**rpl30 (Large ribosomal subunit protein eL30) in Danio rerio**

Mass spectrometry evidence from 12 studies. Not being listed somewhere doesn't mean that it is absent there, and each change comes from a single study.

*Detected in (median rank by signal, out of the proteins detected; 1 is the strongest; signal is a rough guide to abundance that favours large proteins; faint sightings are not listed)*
endothelial cells: no. 150 of 2000 (1 study)
larval trunk: no. 330 of 5700 (1 study)
embryo: no. 190 of 1500 (3 studies, 90 to 590)
liver: no. 550 of 5200 (1 study)
larva: no. 300 of 1300 (1 study)
PAC2 cells: no. 670 of 6400 (1 study)
ventricle: no. 1100 of 5000 (1 study)
heart: no. 550 of 1200 (1 study)
atrium: no. 1200 of 5300 (1 study)
sperm: no. 1600 of 4700 (1 study)

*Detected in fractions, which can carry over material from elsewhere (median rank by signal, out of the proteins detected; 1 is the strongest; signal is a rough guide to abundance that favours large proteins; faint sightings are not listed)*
lens, cortex: no. 110 of 1600 (1 study)
lens, nucleus: no. 160 of 1500 (1 study)